Protein abundance in untreated human MCF7 breast cancer cells (1 to 455 of 1823)

MCF7 is a human breast adenocarcinoma cell line of luminal epithelial type that expresses the estrogen receptor. These cells were grown at the normal 37 °C in medium with light lysine and arginine. They served as the unstressed reference for a study of how heat shock and recovery reshape the proteome, with a focus on HSP70 chaperones and proteasomal quality control of newly made proteins.

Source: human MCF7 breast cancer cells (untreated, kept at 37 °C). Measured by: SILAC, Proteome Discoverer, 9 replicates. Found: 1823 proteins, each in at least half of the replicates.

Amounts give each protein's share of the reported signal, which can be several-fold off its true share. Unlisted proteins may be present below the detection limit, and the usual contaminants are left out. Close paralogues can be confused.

Gene,Protein name,Abundance (%)
KRT8,"Keratin, type II cytoskeletal 8",4.6
KRT18,"Keratin, type I cytoskeletal 18",3.8
FASN,Fatty acid synthase,3.1
GAPDH,Glyceraldehyde-3-phosphate dehydrogenase,3.1
ACTB,"Actin, cytoplasmic 1",2.8
HSPD1,"60 kDa heat shock protein, mitochondrial",2.1
TUBB4B,Tubulin beta-4B chain,2.1
TUBA1B,Tubulin alpha-1B chain,1.8
EEF1A1,Elongation factor 1-alpha 1,1.8
KRT19,"Keratin, type I cytoskeletal 19",1.4
HSPA8,Heat shock cognate 71 kDa protein,1.4
H2BC12,Histone H2B type 1-K,1.4
HSP90AB1,Heat shock protein HSP 90-beta,1.4
HSP90AA1,Heat shock protein HSP 90-alpha,1.4
NPM1,Nucleophosmin,1.4
MDH2,"Malate dehydrogenase, mitochondrial",1.3
H4C1,Histone H4,1.3
EEF2,Elongation factor 2,1.2
ATP5F1B,"ATP synthase F(1) complex subunit beta, mitochondrial",1.2
PKM,Pyruvate kinase PKM,1.1
ENO1,Alpha-enolase,1
H2AC18,Histone H2A type 2-A,0.88
HSPA1B,Heat shock 70 kDa protein 1B,0.87
HSPB1,Heat shock protein beta-1,0.8
ALDOA,Fructose-bisphosphate aldolase A,0.75
SLC3A2,Amino acid transporter heavy chain SLC3A2,0.73
TUBB,Tubulin beta chain,0.67
TPI1,Triosephosphate isomerase,0.67
HNRNPK,Heterogeneous nuclear ribonucleoprotein K,0.62
HSPA9,"Stress-70 protein, mitochondrial",0.62
ATP5F1A,"ATP synthase F(1) complex subunit alpha, mitochondrial",0.61
HNRNPA1,Heterogeneous nuclear ribonucleoprotein A1,0.54
CFL1,Cofilin-1,0.54
RPS27A,Ubiquitin-ribosomal protein eS31 fusion protein,0.51
PPIA,Peptidyl-prolyl cis-trans isomerase A,0.48
HNRNPA2B1,Heterogeneous nuclear ribonucleoproteins A2/B1,0.47
YWHAZ,14-3-3 protein zeta/delta,0.44
PTBP1,Polypyrimidine tract-binding protein 1,0.42
PRDX2,Peroxiredoxin-2,0.42
TKT,Transketolase,0.41
CLTC,Clathrin heavy chain 1,0.4
CANX,Calnexin,0.39
PFN1,Profilin-1,0.39
VCP,Transitional endoplasmic reticulum ATPase,0.38
EIF4A1,Eukaryotic initiation factor 4A-I,0.37
NCL,Nucleolin,0.36
G6PD,Glucose-6-phosphate 1-dehydrogenase,0.36
PRDX1,Peroxiredoxin-1,0.35
HSPA5,Endoplasmic reticulum chaperone BiP,0.34
YWHAE,14-3-3 protein epsilon,0.34
P4HB,Protein disulfide-isomerase,0.31
HSP90B1,Endoplasmin,0.31
SERPINH1,Serpin H1,0.3
CALR,Calreticulin,0.3
DHX9,ATP-dependent RNA helicase A,0.29
ACLY,ATP-citrate synthase,0.28
EEF1G,Elongation factor 1-gamma,0.28
ACTN4,Alpha-actinin-4,0.28
XRCC6,X-ray repair cross-complementing protein 6,0.26
RPLP2,Large ribosomal subunit protein P2,0.26
CCT2,T-complex protein 1 subunit beta,0.26
PGK1,Phosphoglycerate kinase 1,0.26
ANXA2,Annexin A2,0.26
SLC25A5,ADP/ATP translocase 2,0.24
RPLP0,Large ribosomal subunit protein uL10,0.24
C1QBP,"Complement component 1 Q subcomponent-binding protein, mitochondrial",0.24
RPSA,Small ribosomal subunit protein uS2,0.24
FKBP4,Peptidyl-prolyl cis-trans isomerase FKBP4,0.24
HNRNPU,Heterogeneous nuclear ribonucleoprotein U,0.24
TRIM28,Transcription intermediary factor 1-beta,0.23
TFRC,Transferrin receptor protein 1,0.23
LRPPRC,"Leucine-rich PPR motif-containing protein, mitochondrial",0.22
NME2,Nucleoside diphosphate kinase B,0.22
FBP1,"Fructose-1,6-bisphosphatase 1",0.22
EEF1A2,Elongation factor 1-alpha 2,0.22
HNRNPC,Heterogeneous nuclear ribonucleoproteins C1/C2,0.21
SYNCRIP,Heterogeneous nuclear ribonucleoprotein Q,0.21
PDIA6,Protein disulfide-isomerase A6,0.21
EIF5A,Eukaryotic translation initiation factor 5A-1,0.21
GPI,Glucose-6-phosphate isomerase,0.21
RACK1,Small ribosomal subunit protein RACK1,0.21
PABPC1,Polyadenylate-binding protein 1,0.2
PCBP1,Poly(rC)-binding protein 1,0.2
AHNAK,Neuroblast differentiation-associated protein AHNAK,0.2
XRCC5,X-ray repair cross-complementing protein 5,0.19
TUFM,"Elongation factor Tu, mitochondrial",0.19
CCT3,T-complex protein 1 subunit gamma,0.19
RPL4,Large ribosomal subunit protein uL4,0.18
HNRNPM,Heterogeneous nuclear ribonucleoprotein M,0.18
DLD,"Dihydrolipoyl dehydrogenase, mitochondrial",0.18
H2AX,Histone H2AX,0.18
NME1,Nucleoside diphosphate kinase A,0.18
KPNB1,Importin subunit beta-1,0.18
ECHS1,"Enoyl-CoA hydratase, mitochondrial",0.18
GANAB,Neutral alpha-glucosidase AB,0.18
GDI2,Rab GDP dissociation inhibitor beta,0.17
HSPE1,"10 kDa heat shock protein, mitochondrial",0.17
PCBP2,Poly(rC)-binding protein 2,0.17
HNRNPA3,Heterogeneous nuclear ribonucleoprotein A3,0.17
LDHA,L-lactate dehydrogenase A chain,0.16
EEF1B2,Elongation factor 1-beta,0.16
ILF2,Interleukin enhancer-binding factor 2,0.16
RPLP1,Large ribosomal subunit protein P1,0.16
PDIA4,Protein disulfide-isomerase A4,0.16
HSPA4,Heat shock 70 kDa protein 4,0.16
TAGLN2,Transgelin-2,0.16
HSPH1,Heat shock protein 105 kDa,0.16
SET,Protein SET,0.16
HADHA,"Trifunctional enzyme subunit alpha, mitochondrial",0.15
PPIB,Peptidyl-prolyl cis-trans isomerase B,0.15
PRDX6,Peroxiredoxin-6,0.15
RPN1,Dolichyl-diphosphooligosaccharide--protein glycosyltransferase subunit 1,0.15
HNRNPF,Heterogeneous nuclear ribonucleoprotein F,0.15
RAB7A,Ras-related protein Rab-7a,0.15
PPP2R1A,Serine/threonine-protein phosphatase 2A 65 kDa regulatory subunit A alpha isoform,0.15
DDX39B,Spliceosome RNA helicase DDX39B,0.14
COMT,Catechol O-methyltransferase,0.14
CTSD,Cathepsin D,0.14
LMNA,Prelamin-A/C,0.14
PRDX3,"Thioredoxin-dependent peroxide reductase, mitochondrial",0.14
IDH2,"Isocitrate dehydrogenase [NADP], mitochondrial",0.14
CS,"Citrate synthase, mitochondrial",0.14
H2AZ1,Histone H2A.Z,0.14
CCT8,T-complex protein 1 subunit theta,0.14
PGAM1,Phosphoglycerate mutase 1,0.14
FLNA,Filamin-A,0.14
RPN2,Dolichyl-diphosphooligosaccharide--protein glycosyltransferase subunit 2,0.14
VDAC1,Non-selective voltage-gated ion channel VDAC1,0.13
MTHFD1,"C-1-tetrahydrofolate synthase, cytoplasmic",0.13
ETFA,"Electron transfer flavoprotein subunit alpha, mitochondrial",0.13
CKMT1A,"Creatine kinase U-type, mitochondrial",0.13
SFPQ,"Splicing factor, proline- and glutamine-rich",0.13
PDIA3,Protein disulfide-isomerase A3,0.13
NACA,"Nascent polypeptide-associated complex subunit alpha, muscle-specific form",0.13
ILF3,Interleukin enhancer-binding factor 3,0.13
MATR3,Matrin-3,0.13
SNRNP200,U5 small nuclear ribonucleoprotein 200 kDa helicase,0.13
UBA1,Ubiquitin-like modifier-activating enzyme 1,0.13
CCT4,T-complex protein 1 subunit delta,0.13
SHMT2,"Serine hydroxymethyltransferase, mitochondrial",0.13
RAN,GTP-binding nuclear protein Ran,0.12
RPL10A,Large ribosomal subunit protein uL1,0.12
HNRNPL,Heterogeneous nuclear ribonucleoprotein L,0.12
NAP1L1,Nucleosome assembly protein 1-like 1,0.12
H1-3,Histone H1.3,0.12
ARF3,ADP-ribosylation factor 3,0.12
AHCY,Adenosylhomocysteinase,0.12
HMGB1,High mobility group protein B1,0.12
ANP32A,Acidic leucine-rich nuclear phosphoprotein 32 family member A,0.12
TRAP1,"Heat shock protein 75 kDa, mitochondrial",0.12
HSD17B10,3-hydroxyacyl-CoA dehydrogenase type-2,0.12
U2AF2,Splicing factor U2AF 65 kDa subunit,0.12
CPNE3,Copine-3,0.12
CTNNA1,Catenin alpha-1,0.12
PPP1CA,Serine/threonine-protein phosphatase PP1-alpha catalytic subunit,0.12
LMNB1,Lamin-B1,0.12
CCT5,T-complex protein 1 subunit epsilon,0.11
LRRC59,Leucine-rich repeat-containing protein 59,0.11
S100A11,Protein S100-A11,0.11
RUVBL1,RuvB-like 1,0.11
UQCRC1,"Cytochrome b-c1 complex subunit 1, mitochondrial",0.11
STIP1,Stress-induced-phosphoprotein 1,0.11
HNRNPAB,Heterogeneous nuclear ribonucleoprotein A/B,0.11
CCT6A,T-complex protein 1 subunit zeta,0.11
HSD17B4,Peroxisomal multifunctional enzyme type 2,0.11
UQCRC2,"Cytochrome b-c1 complex subunit 2, mitochondrial",0.1
EIF4G1,Eukaryotic translation initiation factor 4 gamma 1,0.1
CALM3,Calmodulin-3,0.1
PRPF8,Pre-mRNA-processing-splicing factor 8,0.1
PLEC,Plectin,0.1
ATIC,Bifunctional purine biosynthesis protein ATIC,0.1
MIF,Macrophage migration inhibitory factor,0.099
CBX3,Chromobox protein homolog 3,0.098
YWHAQ,14-3-3 protein theta,0.097
PEBP1,Phosphatidylethanolamine-binding protein 1,0.097
FLNB,Filamin-B,0.097
MT-CO2,Cytochrome c oxidase subunit 2,0.096
RPL30,Large ribosomal subunit protein eL30,0.095
EEF1D,Elongation factor 1-delta,0.095
GOT2,"Aspartate aminotransferase, mitochondrial",0.095
NPEPPS,Puromycin-sensitive aminopeptidase,0.094
RPL23,Large ribosomal subunit protein uL14,0.094
HNRNPD,Heterogeneous nuclear ribonucleoprotein D0,0.093
PCNA,Proliferating cell nuclear antigen,0.093
SND1,Staphylococcal nuclease domain-containing protein 1,0.093
CLIC1,Chloride intracellular channel protein 1,0.093
CCT7,T-complex protein 1 subunit eta,0.092
RPL12,Large ribosomal subunit protein uL11,0.092
PRKCSH,Glucosidase 2 subunit beta,0.091
ATP1A1,Sodium/potassium-transporting ATPase subunit alpha-1,0.091
PAICS,Bifunctional phosphoribosylaminoimidazole carboxylase/phosphoribosylaminoimidazole succinocarboxamide synthetase,0.089
HNRNPR,Heterogeneous nuclear ribonucleoprotein R,0.087
EPPK1,Epiplakin,0.087
PHB2,Prohibitin-2,0.085
SNRPD1,Small nuclear ribonucleoprotein Sm D1,0.084
SSB,Lupus La protein,0.084
AARS1,"Alanine--tRNA ligase, cytoplasmic",0.084
H1-5,Histone H1.5,0.083
HYOU1,Hypoxia up-regulated protein 1,0.081
RPS7,Small ribosomal subunit protein eS7,0.08
PA2G4,Proliferation-associated protein 2G4,0.08
PSMD2,26S proteasome non-ATPase regulatory subunit 2,0.078
PRDX4,Peroxiredoxin-4,0.078
RPS17,Small ribosomal subunit protein eS17,0.078
TMPO,"Lamina-associated polypeptide 2, isoform alpha",0.078
HNRNPH1,Heterogeneous nuclear ribonucleoprotein H,0.077
RUVBL2,RuvB-like 2,0.077
PGD,"6-phosphogluconate dehydrogenase, decarboxylating",0.077
AHSA1,Activator of 90 kDa heat shock protein ATPase homolog 1,0.076
APRT,Adenine phosphoribosyltransferase,0.076
SLC1A5,Neutral amino acid transporter B(0),0.076
TCP1,T-complex protein 1 subunit alpha,0.075
ANXA6,Annexin A6,0.074
PHB1,Prohibitin 1,0.074
SRSF7,Serine/arginine-rich splicing factor 7,0.073
SNRPD3,Small nuclear ribonucleoprotein Sm D3,0.072
RPL5,Large ribosomal subunit protein uL18,0.071
ANXA5,Annexin A5,0.071
ATP5PO,"ATP synthase peripheral stalk subunit OSCP, mitochondrial",0.07
G3BP1,Ras GTPase-activating protein-binding protein 1,0.07
HDGF,Hepatoma-derived growth factor,0.07
GMPS,GMP synthase [glutamine-hydrolyzing],0.07
AIFM1,"Apoptosis-inducing factor 1, mitochondrial",0.069
ATP2A2,Sarcoplasmic/endoplasmic reticulum calcium ATPase 2,0.069
RPS3,Small ribosomal subunit protein uS3,0.069
EIF4A3,Eukaryotic initiation factor 4A-III,0.069
MCM7,DNA replication licensing factor MCM7,0.069
RPS5,Small ribosomal subunit protein uS7,0.068
DDX17,Probable ATP-dependent RNA helicase DDX17,0.068
RNH1,Ribonuclease inhibitor,0.068
IMPDH2,Inosine-5'-monophosphate dehydrogenase 2,0.068
GATD3,"Glutamine amidotransferase-like class 1 domain-containing protein 3, mitochondrial",0.068
EZR,Ezrin,0.068
SPTAN1,"Spectrin alpha chain, non-erythrocytic 1",0.067
MCM3,DNA replication licensing factor MCM3,0.067
RPL7,Large ribosomal subunit protein uL30,0.067
CACYBP,Calcyclin-binding protein,0.067
RPS12,Small ribosomal subunit protein eS12,0.066
CAND1,Cullin-associated NEDD8-dissociated protein 1,0.066
NONO,Non-POU domain-containing octamer-binding protein,0.065
TMED10,Transmembrane emp24 domain-containing protein 10,0.065
MCM5,DNA replication licensing factor MCM5,0.064
DHX15,ATP-dependent RNA helicase DHX15,0.064
MCM2,DNA replication licensing factor MCM2,0.064
ESD,S-formylglutathione hydrolase,0.063
GSTM3,Glutathione S-transferase Mu 3,0.063
YWHAB,14-3-3 protein beta/alpha,0.063
ERP29,Endoplasmic reticulum resident protein 29,0.062
EFTUD2,116 kDa U5 small nuclear ribonucleoprotein component,0.062
PRPF19,Pre-mRNA-processing factor 19,0.062
DDX5,Probable ATP-dependent RNA helicase DDX5,0.062
MYH9,Myosin-9,0.061
MCM4,DNA replication licensing factor MCM4,0.061
H2BC11,Histone H2B type 1-J,0.061
PTGES3,Prostaglandin E synthase 3,0.06
RPS10,Small ribosomal subunit protein eS10,0.059
RPS4X,"Small ribosomal subunit protein eS4, X isoform",0.059
HADH,"Hydroxyacyl-coenzyme A dehydrogenase, mitochondrial",0.059
DDOST,Dolichyl-diphosphooligosaccharide--protein glycosyltransferase 48 kDa subunit,0.058
PPA1,Inorganic pyrophosphatase,0.058
RPL7A,Large ribosomal subunit protein eL8,0.058
HNRNPA0,Heterogeneous nuclear ribonucleoprotein A0,0.058
FH,"Fumarate hydratase, mitochondrial",0.057
RPL6,Large ribosomal subunit protein eL6,0.057
ALDOC,Fructose-bisphosphate aldolase C,0.057
MDH1,"Malate dehydrogenase, cytoplasmic",0.055
RBBP7,Histone-binding protein RBBP7,0.055
YWHAG,14-3-3 protein gamma,0.054
KARS1,Lysine--tRNA ligase,0.054
JUP,Junction plakoglobin,0.054
VDAC2,Non-selective voltage-gated ion channel VDAC2,0.054
GET3,ATPase GET3,0.053
MCM6,DNA replication licensing factor MCM6,0.053
NARS1,"Asparagine--tRNA ligase, cytoplasmic",0.052
PSMC1,26S proteasome regulatory subunit 4,0.052
SNRPE,Small nuclear ribonucleoprotein E,0.052
PARP1,Poly [ADP-ribose] polymerase 1,0.051
ETFB,Electron transfer flavoprotein subunit beta,0.051
KHSRP,Far upstream element-binding protein 2,0.051
RAB14,Ras-related protein Rab-14,0.051
PRDX5,"Peroxiredoxin-5, mitochondrial",0.05
PUF60,Poly(U)-binding-splicing factor PUF60,0.05
SF3B3,Splicing factor 3B subunit 3,0.05
PSAP,Prosaposin,0.05
MACROH2A1,Core histone macro-H2A.1,0.05
SRSF1,Serine/arginine-rich splicing factor 1,0.05
ATP5PD,"ATP synthase peripheral stalk subunit d, mitochondrial",0.049
DBI,Acyl-CoA-binding protein,0.049
TPT1,Translationally-controlled tumor protein,0.049
SNRPB,Small nuclear ribonucleoprotein-associated proteins B and B',0.049
EIF3F,Eukaryotic translation initiation factor 3 subunit F,0.049
RAB1B,Ras-related protein Rab-1B,0.049
ESYT1,Extended synaptotagmin-1,0.048
ACAA2,"3-ketoacyl-CoA thiolase, mitochondrial",0.048
DDB1,DNA damage-binding protein 1,0.047
RAD23B,UV excision repair protein RAD23 homolog B,0.047
RPL22,Large ribosomal subunit protein eL22,0.047
PSPC1,Paraspeckle component 1,0.047
RANBP1,Ran-specific GTPase-activating protein,0.046
HINT1,Adenosine 5'-monophosphoramidase HINT1,0.046
RPL14,Large ribosomal subunit protein eL14,0.046
RPL3,Large ribosomal subunit protein uL3,0.046
RPS13,Small ribosomal subunit protein uS15,0.046
MYOF,Myoferlin,0.046
ALDH7A1,Alpha-aminoadipic semialdehyde dehydrogenase,0.046
ACTN1,Alpha-actinin-1,0.046
SF3B2,Splicing factor 3B subunit 2,0.046
TPM3,Tropomyosin alpha-3 chain,0.045
PSMC5,26S proteasome regulatory subunit 8,0.045
ADAR,Double-stranded RNA-specific adenosine deaminase,0.045
FUBP1,Far upstream element-binding protein 1,0.044
ACO2,"Aconitate hydratase, mitochondrial",0.044
CAPZA1,F-actin-capping protein subunit alpha-1,0.044
GLO1,Lactoylglutathione lyase,0.044
RCC1,Regulator of chromosome condensation,0.044
RAB11B,Ras-related protein Rab-11B,0.044
SOD1,Superoxide dismutase [Cu-Zn],0.043
TOMM40,Mitochondrial import receptor subunit TOM40 homolog,0.043
NDUFAB1,"Acyl carrier protein, mitochondrial",0.043
H3C15,Histone H3.2,0.043
SF1,Splicing factor 1,0.043
GTF2I,General transcription factor II-I,0.043
APEX1,DNA repair nuclease/redox regulator APEX1,0.043
LAP3,Cytosol aminopeptidase,0.043
DDX1,ATP-dependent RNA helicase DDX1,0.043
ECH1,"Delta(3,5)-Delta(2,4)-dienoyl-CoA isomerase, mitochondrial",0.042
PHGDH,D-3-phosphoglycerate dehydrogenase,0.042
PSMA7,Proteasome subunit alpha type-7,0.042
ELAVL1,ELAV-like protein 1,0.041
UBE2N,Ubiquitin-conjugating enzyme E2 N,0.041
GPD2,"Glycerol-3-phosphate dehydrogenase, mitochondrial",0.04
RPL9,Large ribosomal subunit protein uL6,0.04
PSMD11,26S proteasome non-ATPase regulatory subunit 11,0.04
USP5,Ubiquitin carboxyl-terminal hydrolase 5,0.04
KHDRBS1,"KH domain-containing, RNA-binding, signal transduction-associated protein 1",0.039
PSMC3,26S proteasome regulatory subunit 6A,0.039
DUT,"Deoxyuridine 5'-triphosphate nucleotidohydrolase, mitochondrial",0.039
RPS8,Small ribosomal subunit protein eS8,0.039
IPO5,Importin-5,0.039
PSMC6,26S proteasome regulatory subunit 10B,0.039
GLUD1,"Glutamate dehydrogenase 1, mitochondrial",0.039
SNRPD2,Small nuclear ribonucleoprotein Sm D2,0.039
PPA2,"Inorganic pyrophosphatase 2, mitochondrial",0.039
ANP32E,Acidic leucine-rich nuclear phosphoprotein 32 family member E,0.038
PSME1,Proteasome activator complex subunit 1,0.038
PRMT1,Protein arginine N-methyltransferase 1,0.038
EIF3B,Eukaryotic translation initiation factor 3 subunit B,0.038
ATP5F1C,"ATP synthase F(1) complex subunit gamma, mitochondrial",0.038
PSME2,Proteasome activator complex subunit 2,0.038
RPL18,Large ribosomal subunit protein eL18,0.038
RAB1A,Ras-related protein Rab-1A,0.037
NUMA1,Nuclear mitotic apparatus protein 1,0.037
OLA1,Obg-like ATPase 1,0.037
RPL27,Large ribosomal subunit protein eL27,0.036
RPS3A,Small ribosomal subunit protein eS1,0.036
LAMP2,Lysosome-associated membrane glycoprotein 2,0.036
VAPA,Vesicle-associated membrane protein-associated protein A,0.036
PSMC2,26S proteasome regulatory subunit 7,0.036
PSMA5,Proteasome subunit alpha type-5,0.036
DDX21,Nucleolar RNA helicase 2,0.035
CSDE1,Cold shock domain-containing protein E1,0.035
TXNDC5,Thioredoxin domain-containing protein 5,0.035
DARS1,"Aspartate--tRNA ligase, cytoplasmic",0.035
PSMA4,Proteasome subunit alpha type-4,0.035
NQO1,NAD(P)H dehydrogenase [quinone] 1,0.034
PNP,Purine nucleoside phosphorylase,0.034
CDC37,Hsp90 co-chaperone Cdc37,0.034
NAMPT,Nicotinamide phosphoribosyltransferase,0.034
GSR,"Glutathione reductase, mitochondrial",0.034
EIF5B,Eukaryotic translation initiation factor 5B,0.034
PSMB3,Proteasome subunit beta type-3,0.034
DECR1,"2,4-dienoyl-CoA reductase [(3E)-enoyl-CoA-producing], mitochondrial",0.034
PRXL2A,Peroxiredoxin-like 2A,0.034
AP1B1,AP-1 complex subunit beta-1,0.033
HNRNPDL,Heterogeneous nuclear ribonucleoprotein D-like,0.033
RARS1,"Arginine--tRNA ligase, cytoplasmic",0.033
GART,Trifunctional purine biosynthetic protein adenosine-3,0.033
OGDH,2-oxoglutarate dehydrogenase complex component E1,0.033
ALYREF,THO complex subunit 4,0.033
RPS15,Small ribosomal subunit protein uS19,0.032
CDC42,Cell division control protein 42 homolog,0.032
PLS3,Plastin-3,0.032
ATP5PB,"ATP synthase peripheral stalk subunit b, mitochondrial",0.032
ACTR3,Actin-related protein 3,0.032
LMAN2,Vesicular integral-membrane protein VIP36,0.032
PSMA2,Proteasome subunit alpha type-2,0.031
GNB2,Guanine nucleotide-binding protein G(I)/G(S)/G(T) subunit beta-2,0.031
LARS1,"Leucine--tRNA ligase, cytoplasmic",0.031
SFN,14-3-3 protein sigma,0.031
SF3A1,Splicing factor 3A subunit 1,0.031
PDCD4,Programmed cell death protein 4,0.031
RPS18,Small ribosomal subunit protein uS13,0.031
CCAR2,Cell cycle and apoptosis regulator protein 2,0.031
PAK2,Serine/threonine-protein kinase PAK 2,0.031
MTCH2,Mitochondrial carrier homolog 2,0.03
CSNK2A1,Casein kinase II subunit alpha,0.03
FUS,RNA-binding protein FUS,0.03
COX5A,"Cytochrome c oxidase subunit 5A, mitochondrial",0.03
RPL31,Large ribosomal subunit protein eL31,0.03
SPR,Sepiapterin reductase,0.03
PARK7,Parkinson disease protein 7,0.03
PSMC4,26S proteasome regulatory subunit 6B,0.03
ISOC2,Isochorismatase domain-containing protein 2,0.03
RAB2A,Ras-related protein Rab-2A,0.03
PDHB,"Pyruvate dehydrogenase E1 component subunit beta, mitochondrial",0.03
SLC25A13,"Electrogenic aspartate/glutamate antiporter SLC25A13, mitochondrial",0.03
BLVRB,Flavin reductase (NADPH),0.029
NDUFS1,"NADH-ubiquinone oxidoreductase 75 kDa subunit, mitochondrial",0.029
XPO1,Exportin-1,0.029
CSE1L,Exportin-2,0.029
ACAT2,"Acetyl-CoA acetyltransferase, cytosolic",0.029
NUDT21,Cleavage and polyadenylation specificity factor subunit 5,0.029
NANS,N-acetylneuraminate-9-phosphate synthase,0.029
IDH3A,"Isocitrate dehydrogenase [NAD] subunit alpha, mitochondrial",0.029
SERBP1,SERPINE1 mRNA-binding protein 1,0.029
RPL11,Large ribosomal subunit protein uL5,0.029
PCMT1,Protein-L-isoaspartate(D-aspartate) O-methyltransferase,0.028
RAP1B,Ras-related protein Rap-1b,0.028
LETM1,Mitochondrial proton/calcium exchanger protein,0.028
HADHB,"Trifunctional enzyme subunit beta, mitochondrial",0.028
TMED9,Transmembrane emp24 domain-containing protein 9,0.028
NUTF2,Nuclear transport factor 2,0.028
PFKP,"ATP-dependent 6-phosphofructokinase, platelet type",0.028
IARS1,"Isoleucine--tRNA ligase, cytoplasmic",0.028
DSP,Desmoplakin,0.028
IDH1,Isocitrate dehydrogenase [NADP] cytoplasmic,0.028
MYL6,Myosin light polypeptide 6,0.028
IPO7,Importin-7,0.027
ATP5MF,"ATP synthase F(0) complex subunit f, mitochondrial",0.027
CBX5,Chromobox protein homolog 5,0.027
TPR,Nucleoprotein TPR,0.027
CALU,Calumenin,0.027
RPS16,Small ribosomal subunit protein uS9,0.027
TALDO1,Transaldolase,0.027
CD9,CD9 antigen,0.027
SSBP1,"Single-stranded DNA-binding protein, mitochondrial",0.027
RTRAF,"RNA transcription, translation and transport factor protein",0.026
CAP1,Adenylyl cyclase-associated protein 1,0.026
EPCAM,Epithelial cell adhesion molecule,0.026
RCC2,Protein RCC2,0.026
LTA4H,Leukotriene A-4 hydrolase,0.026
RBMX,"RNA-binding motif protein, X chromosome",0.026
EIF3A,Eukaryotic translation initiation factor 3 subunit A,0.026
ISOC1,Isochorismatase domain-containing protein 1,0.026
RHOA,Transforming protein RhoA,0.026
AK2,"Adenylate kinase 2, mitochondrial",0.026
SUPT16H,FACT complex subunit SPT16,0.026
NIPSNAP1,Protein NipSnap homolog 1,0.025
ABHD11,sn-1-specific diacylglycerol lipase ABHD11,0.025
TOP1,DNA topoisomerase 1,0.025
UGGT1,UDP-glucose:glycoprotein glucosyltransferase 1,0.025
MAT2A,S-adenosylmethionine synthase isoform type-2,0.025
SSR4,Translocon-associated protein subunit delta,0.025
YBX1,Y-box-binding protein 1,0.025
TOMM70,Mitochondrial import receptor subunit TOM70,0.025

Keratins 8, 18 and 19, the intermediate filaments typical of simple luminal epithelia, are among the most abundant proteins, alongside glycolytic enzymes, actin, tubulins and fatty acid synthase. Chaperones are prominent even without stress: HSPD1, HSPA8, both HSP90 isoforms and HSPB1 rank high, and the stress-inducible HSP70 (HSPA1B) is already detected at baseline.